== CYFIP-related Rac1 interactor A (Cyria) in Mus musculus ==

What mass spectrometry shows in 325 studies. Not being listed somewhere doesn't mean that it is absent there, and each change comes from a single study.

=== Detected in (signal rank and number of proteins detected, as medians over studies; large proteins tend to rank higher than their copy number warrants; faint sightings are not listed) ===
primary neurons — no. 710 of 9200 (1 study)
corpus callosum — no. 690 of 5100 (2 studies, 540 to 840)
splenic red pulp macrophages — no. 780 of 6400 (1 study)
dentate gyrus — no. 700 of 4700 (1 study)
somatosensory cortex — no. 170 of 250 (1 study)
hippocampal graft (Homo sapiens with Mus musculus) — no. 990 of 7600 (1 study)
embryonic cerebral cortex — no. 1000 of 6200 (2 studies, 770 to 1200)
blood myeloid cells — no. 1100 of 6000 (1 study)
cortical neurons — no. 1000 of 5200 (8 studies, middle half 940 to 1300)
cortical neurons (Mus musculus with West Nile virus) — no. 1000 of 4800 (1 study)
hippocampal neurons — no. 1300 of 8000 (1 study)
forebrain excitatory neurons — no. 1000 of 4700 (1 study)
frontal cortex — no. 1100 of 5400 (2 studies, 820 to 1400)
striatum — no. 1100 of 5100 (9 studies, middle half 1000 to 1300)
peritoneal macrophages — no. 1400 of 6800 (1 study)
hippocampus — no. 1100 of 4300 (40 studies, middle half 910 to 1600)
cortico-hippocampal neurons — no. 1100 of 3800 (1 study)
cerebral cortex — no. 1200 of 4400 (16 studies, middle half 730 to 1600)
hippocampal slice culture — no. 730 of 1800 (1 study)
dentate gyrus granule cell layer — no. 1100 of 3700 (1 study)
olfactory bulb — no. 1100 of 3600 (3 studies, 800 to 1400)
cortex — no. 1000 of 3400 (4 studies, 780 to 1200)
hippocampal CA pyramidal cell layer — no. 1100 of 3800 (1 study)
hematopoietic progenitor cells — no. 1500 of 6600 (1 study)
cortical projection neurons — no. 700 of 1400 (1 study)
Th17 cells — no. 1100 of 3100 (1 study)
spinal cord macrophages — no. 1800 of 8400 (1 study)
peritoneal mast cells — no. 1300 of 4700 (1 study)
cultured hippocampal neurons — no. 1300 of 4400 (1 study)
prefrontal cortex — no. 1500 of 5600 (4 studies, 1200 to 2300)
brain — no. 1500 of 5000 (42 studies, middle half 1200 to 1800)
nucleus accumbens — no. 870 of 1700 (4 studies, 630 to 1100)
thymus — no. 1900 of 7900 (2 studies, 970 to 2900)
Hoxb8-derived macrophages — no. 1600 of 5100 (2 studies, 970 to 2200)
spleen — no. 1800 of 6600 (11 studies, middle half 1600 to 2100)
caudate putamen — no. 900 of 1500 (1 study)
spinal cord stem cell cultures — no. 1700 of 4900 (1 study)
hypothalamus — no. 1800 of 6000 (5 studies, 1700 to 2200)
mixed forebrain culture — no. 1400 of 3300 (1 study)
oocytes — no. 1700 of 4800 (2 studies, 660 to 2700)
activated B cells — no. 2100 of 7800 (2 studies, 1100 to 3100)
bone marrow-derived dendritic cells — no. 1300 of 2900 (2 studies, 1100 to 1600)
IMG microglial cells — no. 2300 of 7700 (2 studies, 1600 to 2900)
activated splenocytes — no. 1800 of 5000 (1 study)
marginal zone B cells — no. 1800 of 4900 (1 study)
splenic marginal zone B cells — no. 1800 of 4900 (1 study)
BV-2 cells — no. 2000 of 6200 (3 studies, 1100 to 2200)
preosteoclasts — no. 1900 of 5600 (1 study)
visceral adipose tissue — no. 2500 of 8700 (1 study)
peritoneal exudate cells — no. 1900 of 4700 (1 study)
subcutaneous adipose tissue — no. 2600 of 8700 (1 study)
bone marrow-derived macrophages — no. 2200 of 6200 (8 studies, middle half 1800 to 2400)
spleen B cells — no. 2200 of 5900 (2 studies, 1700 to 2600)
pericytes — no. 2000 of 5000 (1 study)
lung — no. 2200 of 6000 (16 studies, middle half 1900 to 2400)
gonadal white adipocytes — no. 2500 of 7600 (1 study)
CD8+ T cells — no. 2400 of 6700 (9 studies, middle half 1900 to 3900)
CD4+ T cells — no. 2500 of 7100 (7 studies, 1700 to 2900)
mast cells — no. 2400 of 6600 (1 study)
cerebellum — no. 2300 of 6000 (7 studies, 1400 to 3600)
lung tumor — no. 2200 of 5000 (2 studies, 1200 to 3100)
cortical cultures — no. 2000 of 4200 (1 study)
naive CD4+ T cells — no. 1900 of 3800 (3 studies, 1700 to 2100)
spleen T cells — no. 1800 of 3300 (1 study)
naive CD8+ T cells — no. 2200 of 4700 (2 studies, 1900 to 2400)
fetal liver HSPCs — no. 2000 of 3800 (1 study)
activated CD4+ T cells — no. 2200 of 4600 (2 studies, 1900 to 2500)
thalamus — no. 3000 of 8800 (1 study)
spinal cord — no. 2000 of 3500 (3 studies, 1900 to 3000)
spinal cord neural stem cells — no. 2500 of 5400 (1 study)
astrocytes — no. 2800 of 6800 (2 studies, 2700 to 3000)
cortical cultures (Mus musculus with Human alphaherpesvirus 1) — no. 2200 of 4100 (1 study)
neocortex — no. 2500 of 5100 (1 study)
colon — no. 3300 of 8800 (3 studies, 2700 to 4700)
posterior presomitic mesoderm — no. 3100 of 7400 (1 study)
midbrain — no. 2500 of 5100 (1 study)
lung fibroblasts — no. 3000 of 7100 (1 study)
brainstem — no. 2500 of 5000 (2 studies, 1800 to 3300)
peripheral nerve — no. 2000 of 2900 (1 study)
macrophages — no. 2700 of 5500 (2 studies, 2600 to 2800)
forebrain — no. 3200 of 7600 (1 study)
neural retina — no. 2900 of 6200 (2 studies, 2800 to 3000)
natural killer cells — no. 2500 of 4600 (2 studies, 1900 to 3100)
glomerulus — no. 3100 of 6300 (1 study)
mesangial cells — no. 2300 of 3500 (1 study)
spermatogonia — no. 3300 of 7300 (1 study)
liver sinusoidal endothelial cells — no. 3200 of 6500 (1 study)
B cells — no. 3100 of 6000 (1 study)
bone marrow inflammatory monocytes — no. 3300 of 6700 (1 study)
brown adipose tissue — no. 3200 of 6000 (4 studies, 1500 to 3600)
cardiac outflow tract — no. 3200 of 6200 (1 study)
retina — no. 3000 of 5300 (6 studies, 810 to 4000)
glomerular endothelial cells — no. 2600 of 4000 (1 study)
AML cells — no. 3100 of 5600 (1 study)
pancreas — no. 3600 of 7400 (2 studies, 3300 to 3900)
immortalized bone marrow-derived macrophages — no. 3000 of 5100 (3 studies, 1700 to 3500)
anterior presomitic mesoderm — no. 3700 of 7500 (1 study)
large intestine — no. 3600 of 7300 (1 study)
neural progenitor cells — no. 2800 of 4300 (2 studies, 1400 to 4200)
circle of Willis — no. 2700 of 4000 (1 study)
microglia — no. 3500 of 6700 (6 studies, 1700 to 4700)
diaphragm — no. 3400 of 6100 (1 study)
testis — no. 4100 of 8900 (2 studies, 1100 to 7100)
immortalized macrophages — no. 3100 of 4900 (1 study)
cytotoxic T cells — no. 3600 of 6700 (4 studies, 3100 to 3600)
neural stem cells — no. 3600 of 6500 (2 studies, 1900 to 5200)
adipose tissue — no. 3600 of 6500 (1 study)
subcutaneous white adipose tissue — no. 3500 of 5900 (2 studies, 2700 to 4200)
cortical GFP-negative cells — no. 3100 of 4700 (1 study)
somites — no. 4000 of 7500 (1 study)
forearm bone — no. 3700 of 6400 (1 study)
right atrium — no. 3500 of 5500 (2 studies, 3200 to 3700)
MutuDC cells — no. 3800 of 6400 (1 study)
bone marrow — no. 4100 of 7600 (2 studies, 3800 to 4400)
pelvis — no. 3800 of 6100 (1 study)
embryonic stem cells — no. 4100 of 7200 (5 studies, 2300 to 4600)
cultured microglia — no. 4100 of 7000 (1 study)
glomeruli — no. 4800 of 9700 (1 study)
left atrium — no. 3700 of 5500 (1 study)
stomach — no. 4400 of 7700 (3 studies, 3500 to 4900)
Th2 cells — no. 4300 of 7200 (2 studies, 4100 to 4500)
femur — no. 4100 of 6200 (1 study)
small intestine — no. 4300 of 6900 (1 study)
liver — no. 4600 of 7900 (10 studies, middle half 4000 to 5300)
embryo head — no. 4600 of 7400 (1 study)
lymph node T cells — no. 4400 of 7000 (1 study)
spermatocytes — no. 4500 of 7000 (1 study)
gonadal adipose tissue — no. 4300 of 6400 (1 study)
colon epithelial cells — no. 4400 of 6800 (1 study)
podocytes — no. 4600 of 7400 (1 study)
kidney — no. 4600 of 6800 (3 studies, 4300 to 4800)
intestine — no. 5000 of 8000 (1 study)
kidney glomerulus — no. 5300 of 8800 (1 study)
blood progenitor cells — no. 5500 of 8300 (1 study)
thoracic aorta — no. 5400 of 7900 (1 study)

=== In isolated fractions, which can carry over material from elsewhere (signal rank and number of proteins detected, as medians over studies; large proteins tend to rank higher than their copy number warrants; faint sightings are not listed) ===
cortical neuron neurites, neurites — no. 350 of 4500 (1 study)
cortical neuron soma, soma — no. 490 of 5800 (1 study)
cerebral cortex, cytosol — no. 750 of 8200 (1 study)
hippocampus, cytosol — no. 750 of 7800 (1 study)
brain, extracellular vesicles — no. 550 of 2300 (2 studies, 110 to 1000)
cortical neurons, membranes — no. 560 of 2100 (1 study)
striatum, synaptosomes — no. 1200 of 7800 (1 study)
frontal cortex, synaptosomes — no. 870 of 3100 (1 study)
cerebral cortex, synaptosomes — no. 1600 of 8100 (1 study)
bone marrow, cytoplasm — no. 1600 of 7300 (1 study)
hippocampus, synaptosomes — no. 2000 of 8100 (1 study)
lung, nuclear extract — no. 2000 of 7400 (1 study)
cerebral cortex, synaptoneurosomes — no. 2500 of 8600 (1 study)

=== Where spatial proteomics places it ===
cytoplasm (UniProt gives membrane) — liver

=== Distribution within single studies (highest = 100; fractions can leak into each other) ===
BV-2 cells 100, microglia 35, cultured microglia 18
cerebral cortex 100, hippocampus 76, cerebellum 32
brain 100, liver 24, kidney 20
spleen 100, brain 95, lung 60, stomach 28, down to gonadal adipose tissue 19
fractions of neural stem cells: cytosol 100, whole 65, nucleus 20
posterior presomitic mesoderm 100, anterior presomitic mesoderm 61, somites 48
frontal cortex 100, hippocampus 98, olfactory bulb 94, striatum 86, down to cerebellum 42

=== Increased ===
splenic CD23+ B cells from mice, purified and stimulated in vitro; TLR9 ligand added vs none, in wild-type B cells stimulated with anti-IgM and anti-CD40: 1.4× (n=4)
splenic CD23+ B cells from mice, purified and stimulated in vitro; TLR9 ligand added vs none, in Rock1 knockout B cells stimulated with anti-IgM and anti-CD40: 1.4× (n=4)
cytoplasmic fraction of bone marrow cells from INR leukemic mice co-cultured with bone marrow endothelial cells; Compound 27 Elovl1 inhibitor (5 days) vs vehicle: 1.8× (n=3)
C2C12 mouse myotubes; T-cadherin siRNA vs control siRNA: 1.5× (n=4)
primary CD4+ T cells from mice transduced with a Foxk1 vector vs primary CD4+ T cells from mice transduced with an empty vector; FOXK1 overexpression vs empty vector, non-stimulated: 1.6× (n=4)
primary CD4+ T cells from mice transduced with a Foxk1 vector vs primary CD4+ T cells from mice transduced with an empty vector; FOXK1 overexpression vs empty vector, both activated with CD3/CD28 for 48 h: 2.9× (n=4)
decellularized extracellular matrix of colon from mice; DSS colitis day 10 vs healthy: 1.9× (n=5)
decellularized extracellular matrix of colon from mice; DSS colitis day 38 vs healthy: 3.7× (n=5)
decellularized extracellular matrix of colon from mice; DSS colitis day 80 vs healthy: 2.8× (n=5)
mouse embryonic fibroblasts and early iPSC colonies during reprogramming with Yamanaka factors; day 3 vs day 0 of reprogramming, CYLD-deficient: 5.3× (n=3)
mouse embryonic stem cells (E14TG2a) differentiated towards epiblast-like cells; 24 h of epiblast-like cell induction vs untreated: 5.4× (n=4)
mouse embryonic stem cells (E14TG2a) differentiated towards epiblast-like cells; 48 h of epiblast-like cell induction vs untreated: 8.6× (n=4)
mouse embryonic stem cells (E14TG2a) differentiated towards epiblast-like cells; 72 h of epiblast-like cell induction vs untreated: 5.5× (n=4)
mouse embryonic stem cell-derived gastruloids; 72 h vs 0 h: 1.5× (n=3)
mouse embryonic stem cell-derived gastruloids; 96 h vs 0 h: 2× (n=3)
mouse embryonic stem cell-derived gastruloids; 120 h vs 0 h: 1.7× (n=3)
immortalized adult-derived mouse microglial (IMG) cells; LPS (24 h) vs untreated, in Kdm5b knockout cells: 1.6× (n=3)
immortalized bone-marrow-derived macrophages from mice; Pam3CSK4 (100 ng/mL, 6 h) vs untreated: 1.6× (n=3)
immortalized bone-marrow-derived macrophages from mice; Pam3CSK4 priming then transfected Kdo2-lipid A vs untreated: 1.9× (n=3)
immortalized mouse macrophages (wild type); LPS (24 h) vs untreated: 3.3× (n=3)
immortalized mouse macrophages with CRISPR MARCKS knockout; LPS (24 h) vs untreated, in MARCKS knockout cells: 2.4× (n=3)
kidney of mice with hepatocyte-specific Uox deletion and control mice; liver-specific Uox knockout vs control: 1.6× (n=6)
Lin-negative leukemia stem cells sorted from spleens of leukemic mice; Slc6a6 (TauT) knockout vs wild type: 2× (n=5)
liver of mice; advanced NASH (fibrotic) vs normal: 1.8× (n=8)
liver of adult male CD2F1 mice; C26 tumour-bearing cachexia vs PBS control, both vehicle-treated: 1.7× (n=4)
liver of adult female mice; fast food-mimicking diet vs low-fat diet, both housed at 22 °C for 24 weeks: 2.9× (n=6)
mouse macrophages in culture; Neisseria OMVs (50 µg/mL, 24 h) vs PBS: 2.5× (n=3)
MutuDC dendritic cell line from mouse; CpG vs mock: 5.6× (n=3)
neocortex lysate of CD-1 mice; E15.5 vs E14: 2.9× (n=3)
polysome fraction from neocortex of CD-1 mice; E17 vs E15.5: 2.9× (n=3)
spleen of C57BL/6J mice; 4 weeks vs 1 week of age: 2.4× (n=10)
visceral white adipose tissue of adult male C57BL/6 mice; high-fat diet vs control diet: 1.8× (n=6)
visceral white adipose tissue of adult male C57BL/6 mice; high-fat diet in low responders vs control diet: 1.7× (n=6)

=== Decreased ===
primary B cells from mouse lymph nodes, activated in culture; LPS + IL-4 stimulation vs naive: 4.1× (n=3)
CD19+ B cells sorted from lymph nodes of adult C57BL/6 mice; LPS and IL-4 (24 h) vs naive: 2× (n=3)
B cells purified from lymph nodes of adult C57BL/6 mice; anti-CD40 (40 h) vs naive: 1.6× (n=3)
B cells purified from lymph nodes of adult C57BL/6 mice; anti-CD40 + IL-4 (40 h) vs naive: 2.8× (n=3)
B cells purified from lymph nodes of adult C57BL/6 mice; anti-IgM (40 h) vs naive: 2.1× (n=3)
B cells purified from lymph nodes of adult C57BL/6 mice; anti-IgM + anti-CD40 (40 h) vs naive: 2.2× (n=3); this study has 2 more such comparisons
primary CD4+ T cells from mice transduced with an empty vector; CD3/CD28 activation for 24 h vs non-stimulated, empty vector: 2.2× (n=4)
primary CD4+ T cells from mice transduced with an empty vector; CD3/CD28 activation for 48 h vs non-stimulated, empty vector: 3.7× (n=4)
CD8+ T cells from wild-type mice; CD3/CD28 stimulation for 48 h vs not stimulated, Foxk1 knockout: 2.8× (n=4)
mouse embryonic fibroblasts and early iPSC colonies during reprogramming with Yamanaka factors; CYLD-deficient vs wild-type, day 4 of reprogramming: 1.7× (n=3)
epididymal visceral white adipose tissue of mice; 4 weeks high-fat diet then 4 weeks chow vs 8 weeks regular chow: 2.5× (n=5)
immortalized adult-derived mouse microglial (IMG) cells; interleukin-4 (24 h) vs untreated, in wild type cells: 1.7× (n=3)
immortalized adult-derived mouse microglial (IMG) cells; Kdm5b knockout pool vs wild type, both with 50 mM ethanol for 24 h: 1.6× (n=3)
intestinal epithelial cells isolated from the colon of mice; wild-type Citrobacter rodentium infection vs uninfected: 1.6× (n=2)
leukemia stem cell-enriched GFP+Kit+ bone marrow cells from mice transplanted with LSK cells transduced with an oncogene; AML1-ETO-driven vs MLL-AF9-driven leukemia: 2.9× (n=4)
lung tissue of mice; bleomycin vs saline, in Vcan heterozygous mice: 1.9× (n=3)
cultured primary mouse mast cells; IL-4 and IL-33 vs untreated: 1.6× (n=4)
naive CD4+ T cells purified from spleens of mice; 24 h activation with anti-CD3/CD28 vs resting, young mice: 2.4× (n=3)
oocytes isolated from mouse ovaries; postnatal day 5 vs day 2: 2.7× (n=6)
sorted male germ cells from mouse testis; zygotene vs leptotene spermatocytes: 1.7× (n=3)
flow-sorted splenic CD4+ T cells from Plasmodium chabaudi-infected mice at day 6 of infection; activated (CD11a-positive) vs control (CD11a-negative) CD4+ T cells, in wild-type mice: 1.6× (n=3)
flow-sorted splenic CD4+ T cells from Plasmodium chabaudi-infected mice at day 6 of infection; activated (CD11a-positive) vs control (CD11a-negative) CD4+ T cells, in P2rx7 knockout mice: 1.7× (n=3)

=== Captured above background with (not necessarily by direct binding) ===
immunoprecipitates from brain hemispheres of newborn (P0) mice; anti-MYT1L pull-down vs IgG control, in homozygous Myt1l mutant mice: quantified only in HOM MYT1L IP (n=3)
streptavidin pull-downs from cortex of adult mice; Aldh1l1-TurboID astrocyte pull-down vs no-TurboID control pull-down: 2.9× (n=5)

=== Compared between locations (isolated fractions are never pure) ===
Mus musculus; brain capillary fraction vs whole brain lysate: 9.6× lower (n=4)
Mus musculus; isolated brain endothelial cells vs full brain tissue: 100× lower (n=4)
Mus musculus; cerebellum vs frontal cortex: 2.3× lower (n=8)
Mus musculus; kidney vs brain: 5× lower (n=2)
Mus musculus; liver vs brain: 4.3× lower (n=2)
Mus musculus nuclear extract; lung vs liver, ZT7: 6.5× higher (n=3)
Mus musculus nuclear extract; lung vs liver, ZT10: 6.4× higher (n=3)
mouse neural stem cells; nucleus vs cytosol: 4.9× lower (n=4)
Mus musculus; sorted mast cells vs total peritoneal exudate cells: 1.8× higher (n=6)
Mus musculus; pDC vs cDC1: 2.3× lower (n=4)
Mus musculus; pDC vs cDC2: 4.2× lower (n=4)
Mus musculus; podocytes vs endothelial cells: quantified only in endothelial (n=5)
heart tissue of mice; right atrium vs right ventricle: quantified only in right atrium (n=3)